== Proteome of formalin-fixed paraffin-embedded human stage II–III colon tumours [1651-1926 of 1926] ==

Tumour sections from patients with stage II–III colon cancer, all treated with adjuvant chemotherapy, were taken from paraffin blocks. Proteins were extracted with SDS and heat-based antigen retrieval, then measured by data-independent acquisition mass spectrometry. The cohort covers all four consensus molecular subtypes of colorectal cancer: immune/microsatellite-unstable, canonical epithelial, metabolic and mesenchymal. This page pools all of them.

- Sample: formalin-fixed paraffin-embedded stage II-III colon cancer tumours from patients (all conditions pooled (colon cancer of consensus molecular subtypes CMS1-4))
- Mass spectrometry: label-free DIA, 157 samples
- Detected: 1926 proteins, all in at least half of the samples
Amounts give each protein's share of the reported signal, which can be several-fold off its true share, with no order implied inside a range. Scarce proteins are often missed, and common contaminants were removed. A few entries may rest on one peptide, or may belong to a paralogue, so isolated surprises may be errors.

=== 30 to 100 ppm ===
Symbol	Protein
ACADVL	Very long-chain specific acyl-CoA dehydrogenase, mitochondrial
ADPRS	ADP-ribose glycohydrolase ARH3
AHNAK2	Protein AHNAK2
AIFM1	Apoptosis-inducing factor 1, mitochondrial
AKAP2	A-kinase anchor protein 2
AOC1	Amiloride-sensitive amine oxidase [copper-containing]
ARAP1	Arf-GAP with Rho-GAP domain, ANK repeat and PH domain-containing protein 1
ARFGAP2	ADP-ribosylation factor GTPase-activating protein 2
ARL6IP5	PRA1 family protein 3
BDH1	D-beta-hydroxybutyrate dehydrogenase, mitochondrial
CAPRIN1	Caprin-1
CBX3	Chromobox protein homolog 3
CCDC86	Coiled-coil domain-containing protein 86
CHMP1A	Charged multivesicular body protein 1a
COTL1	Coactosin-like protein
CPNE3	Copine-3
CRYZ	Quinone oxidoreductase
CYC1	Cytochrome c1, heme protein, mitochondrial
DDT	D-dopachrome decarboxylase
DPP7	Dipeptidyl peptidase 2
EEA1	Early endosome antigen 1
ELOC	Elongin-C
EML3	Echinoderm microtubule-associated protein-like 3
FAM98B	Protein FAM98B
GAR1	H/ACA ribonucleoprotein complex subunit 1
GHDC	GH3 domain-containing protein
GMFB	Glia maturation factor beta
HMOX2	Heme oxygenase 2
HNRNPH2	Heterogeneous nuclear ribonucleoprotein H2
HSPB7	Heat shock protein beta-7
IFI30	Gamma-interferon-inducible lysosomal thiol reductase
IGFBP7	Insulin-like growth factor-binding protein 7
ITGA7	Integrin alpha-7
ITIH3	Inter-alpha-trypsin inhibitor heavy chain H3
LAMTOR5	Ragulator complex protein LAMTOR5
LRCH4	Leucine-rich repeat and calponin homology domain-containing protein 4
MCCC2	Methylcrotonoyl-CoA carboxylase beta chain, mitochondrial
METAP2	Methionine aminopeptidase 2
MH0020_GL0000334	
MIA2	Melanoma inhibitory activity protein 2
MICALL1	MICAL-like protein 1
NPLOC4	Nuclear protein localization protein 4 homolog
NTPCR	Cancer-related nucleoside-triphosphatase
NUCB2	Nucleobindin-2
OSGEP	Probable tRNA N6-adenosine threonylcarbamoyltransferase
PAPSS2	Bifunctional 3'-phosphoadenosine 5'-phosphosulfate synthase 2
PLCB3	1-phosphatidylinositol 4,5-bisphosphate phosphodiesterase beta-3
POLR1E	DNA-directed RNA polymerase I subunit RPA49
PSAT1	Phosphoserine aminotransferase
PSMB2	Proteasome subunit beta type-2
PSMC6	26S proteasome regulatory subunit 10B
PURA	Transcriptional activator protein Pur-alpha
PXN	Paxillin
QKI	Protein quaking
QPRT	Nicotinate-nucleotide pyrophosphorylase [carboxylating]
RAD50	DNA repair protein RAD50
RBM26	RNA-binding protein 26
RING1	E3 ubiquitin-protein ligase RING1
RNASEH2C	Ribonuclease H2 subunit C
ROCK2	Rho-associated protein kinase 2
RUFY1	RUN and FYVE domain-containing protein 1
SF3A2	Splicing factor 3A subunit 2
TJP3	Tight junction protein ZO-3
TNPO1	Transportin-1
TRMT1	tRNA (guanine(26)-N(2))-dimethyltransferase
UBAP2L	Ubiquitin-associated protein 2-like
UMPS	Uridine 5'-monophosphate synthase
VAMP8	Vesicle-associated membrane protein 8
ZDHHC5	Palmitoyltransferase ZDHHC5

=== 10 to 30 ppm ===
Gene name	Name
411901.BACCAC_02663	
ABLIM1	Actin-binding LIM protein 1
ACAA1	3-ketoacyl-CoA thiolase, peroxisomal
ACP2	Lysosomal acid phosphatase
ADGRE5	Adhesion G protein-coupled receptor E5
ADH5	Alcohol dehydrogenase class-3
ADNP	Activity-dependent neuroprotector homeobox protein
ALDH16A1	Aldehyde dehydrogenase family 16 member A1
AP1B1	AP-1 complex subunit beta-1
APOH	Beta-2-glycoprotein 1
APOM	Apolipoprotein M
APPL1	DCC-interacting protein 13-alpha
ARHGAP4	Rho GTPase-activating protein 4
ARHGDIB	Rho GDP-dissociation inhibitor 2
ARPC2	Actin-related protein 2/3 complex subunit 2
ATAD3A	ATPase family AAA domain-containing protein 3A
BAG2	BAG family molecular chaperone regulator 2
BANF1	Barrier-to-autointegration factor
BCAS2	Pre-mRNA-splicing factor SPF27
BCL2L13	Bcl-2-like protein 13
C11orf54	Ester hydrolase C11orf54
C1R	Complement C1r subcomponent
CCDC12	Coiled-coil domain-containing protein 12
CCT7	T-complex protein 1 subunit eta
CD14	Monocyte differentiation antigen CD14
CDC73	Parafibromin
CDKN2AIP	CDKN2A-interacting protein
CDS2	Phosphatidate cytidylyltransferase 2
CGN	Cingulin
CHGA	Chromogranin-A
CHP1	Calcineurin B homologous protein 1
CLASP2	CLIP-associating protein 2
CLIC4	Chloride intracellular channel protein 4
CLPP	ATP-dependent Clp protease proteolytic subunit, mitochondrial
COG3	Conserved oligomeric Golgi complex subunit 3
COMMD2	domain-containing protein 2
COPS8	COP9 signalosome complex subunit 8
COX7A2	Cytochrome c oxidase subunit 7A2, mitochondrial
CPD	Carboxypeptidase D
CPVL	Probable serine carboxypeptidase CPVL
CRYM	Ketimine reductase mu-crystallin
CSNK2A1	Casein kinase II subunit alpha
CXADR	Coxsackievirus and adenovirus receptor
CYP2S1	Cytochrome P450 2S1
DAP	Death-associated protein 1
DDX21	Nucleolar RNA helicase 2
DDX46	Probable ATP-dependent RNA helicase DDX46
DIDO1	Death-inducer obliterator 1
DKC1	H/ACA ribonucleoprotein complex subunit DKC1
DPF2	Zinc finger protein ubi-d4
DTNA	Dystrobrevin alpha
DYSF	Dysferlin
ELOB	Elongin-B
EMILIN2	
ENO2	Gamma-enolase
FERMT2	Fermitin family homolog 2
FPR1	fMet-Leu-Phe receptor
FUCA1	Tissue alpha-L-fucosidase
GALT	Galactose-1-phosphate uridylyltransferase
GBP1	Guanylate-binding protein 1
GCLC	Glutamate--cysteine ligase catalytic subunit
GLOD4	Glyoxalase domain-containing protein 4
GOLGB1	Golgin subfamily B member 1
GON7	EKC/KEOPS complex subunit GON7
GSTK1	Glutathione S-transferase kappa 1
H2AC1	Histone H2A type 1-A
H2BC1	Histone H2B type 1-A
HADH	Hydroxyacyl-coenzyme A dehydrogenase, mitochondrial
HAX1	HCLS1-associated protein X-1
HECTD3	E3 ubiquitin-protein ligase HECTD3
HEXB	Beta-hexosaminidase subunit beta
HEXIM1	Protein HEXIM1
HIF1AN	Hypoxia-inducible factor 1-alpha inhibitor
HIP1R	Huntingtin-interacting protein 1-related protein
HMG20A	High mobility group protein 20A
HTRA1	Serine protease HTRA1
IGKV2-28	Immunoglobulin kappa variable 2-28
IGKV2-30	Immunoglobulin kappa variable 2-30
INPPL1	Phosphatidylinositol 3,4,5-trisphosphate 5-phosphatase 2
IQGAP2	Ras GTPase-activating-like protein IQGAP2
ITGA2	Integrin alpha-2
ITGA2B	Integrin alpha-IIb
KHDRBS3	KH domain-containing, RNA-binding, signal transduction-associated protein 3
KPNA4	Importin subunit alpha-3
LAMA3	Laminin subunit alpha-3
LAMB3	Laminin subunit beta-3
LSM4	U6 snRNA-associated Sm-like protein LSm4
LTA4H	Leukotriene A-4 hydrolase
MACF1	Microtubule-actin cross-linking factor 1, isoforms 1/2/3/5
MAP2K2	Dual specificity mitogen-activated protein kinase kinase 2
MAPK13	Mitogen-activated protein kinase 13
MGAT1	Alpha-1,3-mannosyl-glycoprotein 2-beta-N-acetylglucosaminyltransferase
MRE11	Double-strand break repair protein MRE11
MRPL11	39S ribosomal protein L11, mitochondrial
MRPL16	39S ribosomal protein L16, mitochondrial
MRPL49	39S ribosomal protein L49, mitochondrial
MRPS14	28S ribosomal protein S14, mitochondrial
MTA2	Metastasis-associated protein MTA2
MTCH2	Mitochondrial carrier homolog 2
MTPN	Myotrophin
MX1	Interferon-induced GTP-binding protein Mx1
NDUFA6	NADH dehydrogenase [ubiquinone] 1 alpha subcomplex subunit 6
NDUFA9	NADH dehydrogenase [ubiquinone] 1 alpha subcomplex subunit 9, mitochondrial
NDUFB2	NADH dehydrogenase [ubiquinone] 1 beta subcomplex subunit 2, mitochondrial
NDUFS4	NADH dehydrogenase [ubiquinone] iron-sulfur protein 4, mitochondrial
NDUFV1	NADH dehydrogenase [ubiquinone] flavoprotein 1, mitochondrial
NEXN	Nexilin
NHLRC2	NHL repeat-containing protein 2
PALM	Paralemmin-1
PARP4	Protein mono-ADP-ribosyltransferase PARP4
PDCD2L	Programmed cell death protein 2-like
PDE12	2',5'-phosphodiesterase 12
PEX14	Peroxisomal membrane protein PEX14
PFKL	ATP-dependent 6-phosphofructokinase, liver type
PFKP	ATP-dependent 6-phosphofructokinase, platelet type
PGAM5	Serine/threonine-protein phosphatase PGAM5, mitochondrial
PLS1	Plastin-1
POGLUT3	Protein O-glucosyltransferase 3
PPP1R12C	Protein phosphatase 1 regulatory subunit 12C
PPP1R2	Protein phosphatase inhibitor 2
PRCP	Lysosomal Pro-X carboxypeptidase
PRKAR1A	cAMP-dependent protein kinase type I-alpha regulatory subunit
PRKAR2B	cAMP-dependent protein kinase type II-beta regulatory subunit
PSIP1	PC4 and SFRS1-interacting protein
PSMB5	Proteasome subunit beta type-5
PSMC4	26S proteasome regulatory subunit 6B
PSMC5	26S proteasome regulatory subunit 8
PSME2	Proteasome activator complex subunit 2
PSME3	Proteasome activator complex subunit 3
PSMG1	Proteasome assembly chaperone 1
PTGIS	Prostacyclin synthase
PUS1	tRNA pseudouridine synthase A
PYCARD	Apoptosis-associated speck-like protein containing a CARD
PYGL	Glycogen phosphorylase, liver form
RAB14	Ras-related protein Rab-14
RAB5B	Ras-related protein Rab-5B
RANBP2	E3 SUMO-protein ligase RanBP2
RARS1	Arginine--tRNA ligase, cytoplasmic
RBBP7	Histone-binding protein RBBP7
RBM42	RNA-binding protein 42
RBM47	RNA-binding protein 47
RBM7	RNA-binding protein 7
RIDA	2-iminobutanoate/2-iminopropanoate deaminase
RPIA	Ribose-5-phosphate isomerase
RRAS	Ras-related protein R-Ras
SAP130	Histone deacetylase complex subunit SAP130
SART1	U4/U6.U5 tri-snRNP-associated protein 1
SBDS	Ribosome maturation protein SBDS
SDHA	Succinate dehydrogenase [ubiquinone] flavoprotein subunit, mitochondrial
SEC23A	Protein transport protein Sec23A
SEPTIN7	Septin-7
SF3B3	Splicing factor 3B subunit 3
SH3BGRL2	SH3 domain-binding glutamic acid-rich-like protein 2
SH3GLB2	Endophilin-B2
SHTN1	Shootin-1
SIAE	Sialate O-acetylesterase
SLC35F6	Solute carrier family 35 member F6
SLC4A1	Band 3 anion transport protein
SMARCC2	SWI/SNF complex subunit SMARCC2
SMC3	Structural maintenance of chromosomes protein 3
SPR	Sepiapterin reductase
SRSF11	Serine/arginine-rich splicing factor 11
STK38L	Serine/threonine-protein kinase 38-like
STXBP2	Syntaxin-binding protein 2
SUCLG1	Succinate--CoA ligase
SVIL	Supervillin
TBCB	Tubulin-folding cofactor B
TCOF1	Treacle protein
THOC2	THO complex subunit 2
THOP1	Thimet oligopeptidase
THUMPD1	THUMP domain-containing protein 1
TMA7	Translation machinery-associated protein 7
TP53RK	EKC/KEOPS complex subunit TP53RK
TPBG	Trophoblast glycoprotein
TRIM16	Tripartite motif-containing protein 16
TRIR	Telomerase RNA component interacting RNase
TSC22D4	TSC22 domain family protein 4
TUBB4A	Tubulin beta-4A chain
UBE2L3	Ubiquitin-conjugating enzyme E2 L3
USP10	Ubiquitin carboxyl-terminal hydrolase 10
VSIR	V-type immunoglobulin domain-containing suppressor of T-cell activation
WDR5	WD repeat-containing protein 5
XPNPEP1	Xaa-Pro aminopeptidase 1
ZC3H4	Zinc finger CCCH domain-containing protein 4
ZFR	Zinc finger RNA-binding protein
ZW10	Centromere/kinetochore protein zw10 homolog

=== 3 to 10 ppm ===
Symbol	Protein name
ANPEP	Aminopeptidase N
ARSA	Arylsulfatase A
BTF3	Transcription factor BTF3
EPCAM	Epithelial cell adhesion molecule
GMPR	GMP reductase 1
HPCAL1	Hippocalcin-like protein 1
MECP2	Methyl-CpG-binding protein 2
MNT	Max-binding protein MNT
MYO6	Unconventional myosin-VI
RAE1	mRNA export factor
REPS1	RalBP1-associated Eps domain-containing protein 1
S100A11	Protein S100-A11
SDHAF2	Succinate dehydrogenase assembly factor 2, mitochondrial
SEPTIN8	Septin-8
SSB	Lupus La protein
ST6GALNAC1	Alpha-N-acetylgalactosaminide alpha-2,6-sialyltransferase 1
STRAP	Serine-threonine kinase receptor-associated protein
SUCLG2	Succinate--CoA ligase
TPT1	Translationally-controlled tumor protein
TTC38	Tetratricopeptide repeat protein 38
TXNRD1	Thioredoxin reductase 1, cytoplasmic